Targeted polar metabolites and lipids in intestine of saline-treated control mice

Mice received saline as the control arm of a study comparing two doses of the antidiabetic drug metformin, and their intestine was analysed. A small targeted panel was measured by HILIC liquid chromatography–mass spectrometry in positive ion mode. It covered phosphatidylcholines, phosphatidylethanolamines, triglycerides, short-chain acylcarnitines, choline and a few amino acids and purines.

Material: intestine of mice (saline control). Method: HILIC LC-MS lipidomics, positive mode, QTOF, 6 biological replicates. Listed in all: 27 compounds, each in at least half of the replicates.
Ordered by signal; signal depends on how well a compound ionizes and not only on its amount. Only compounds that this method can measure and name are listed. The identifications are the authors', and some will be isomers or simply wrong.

Rank	Name
1	PC 34:2
2	Choline
3	CAR 2:0
4	PC 36:4
5	Hypoxanthine
6	PE 36:2
7	PE 38:4
8	PC 32:0
9	PE 34:2
10	PC 38:6
11	Isoleucine
12	TG 52:3
13	PC 38:4
14	TG 54:4
15	PC 34:3
16	PC 32:1
17	TG 50:2
18	PE 36:3
19	CAR 3:0
20	PE 38:6
21	CAR 4:0
22	PC 32:2
23	PC 40:6
24	CAR 5:0
25	1-Methylhistidine
26	TG 50:6
27	CAR 6:0

PC 34:2 and free choline carry most of the signal. Among the short-chain acylcarnitines, acetylcarnitine (CAR 2:0) is far stronger than the others, which fall steadily from CAR 3:0 to CAR 6:0. Signal in electrospray depends heavily on how well each compound class ionizes, so comparisons across classes say little about relative amounts.